**cGMP-dependent 3',5'-cyclic phosphodiesterase isoform X4 (Pde2a) in Cavia porcellus [XP_005000795.1]**

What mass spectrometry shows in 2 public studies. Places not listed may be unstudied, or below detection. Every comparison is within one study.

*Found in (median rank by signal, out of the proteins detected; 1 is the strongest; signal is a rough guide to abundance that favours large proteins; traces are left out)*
- choroid [no. 1000 of 6700 (1 study)]

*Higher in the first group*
- aortic constriction plus isoproterenol heart failure vs sham control [left ventricle free wall of guinea pig hearts]: 1.6× (n=4)

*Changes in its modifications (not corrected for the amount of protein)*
- S6 phosphorylation (XP_005000795.1): aortic constriction plus isoproterenol heart failure vs sham control [left ventricle free wall of guinea pig hearts]: 1.4× higher (n=4)
- S889 phosphorylation (XP_005000795.1): aortic constriction plus isoproterenol heart failure vs sham control [left ventricle free wall of guinea pig hearts]: 2.6× higher (n=4)
- S892 phosphorylation (XP_005000795.1): aortic constriction plus isoproterenol heart failure vs sham control [left ventricle free wall of guinea pig hearts]: 2.4× higher (n=4)
- S892 phosphorylation (XP_005000795.1): SB p38 inhibitor treatment vs no inhibitor, both in aortic constriction plus isoproterenol heart failure [left ventricle free wall of guinea pig hearts]: 1.9× lower (n=4)